**Pseudomonas aeruginosa csy1 CRISPR-associated protein Csy1**

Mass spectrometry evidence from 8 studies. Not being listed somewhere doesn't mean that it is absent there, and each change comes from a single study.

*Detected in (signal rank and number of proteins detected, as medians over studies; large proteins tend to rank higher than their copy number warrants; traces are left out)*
  cultured cells — #700 of 2700 (7 studies, 310 to 1200)

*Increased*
  Pseudomonas aeruginosa PA14 liquid cultures | 6 h vs 1 h of growth | 1.7-fold (n=4)
  Pseudomonas aeruginosa PA14 liquid cultures | 10 h vs 1 h of growth | 1.5-fold (n=4)